# Mus musculus Prlr, Prolactin receptor

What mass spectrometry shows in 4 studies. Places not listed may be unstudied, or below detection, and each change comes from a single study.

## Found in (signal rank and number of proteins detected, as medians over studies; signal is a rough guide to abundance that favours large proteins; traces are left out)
MIN6 cells  rank 940 of 8300 (1 study)

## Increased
beta-cell Vps41 knockout vs floxed control, in pancreatic islets of female mice: 2.3x (n=3)

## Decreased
CGI-58 ASO vs control ASO, both on CDAHFD, in liver of mice fed a choline-deficient, L-amino acid-defined, high-fat diet: 1.8x (n=6)

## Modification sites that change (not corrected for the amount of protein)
T160 phosphorylation (Q08501): 32 °C vs 37 °C, both in 350 mOsm/l medium, in quiescent primary lung fibroblasts from mice, grown to confluence in culture: 1.9x higher (n=2)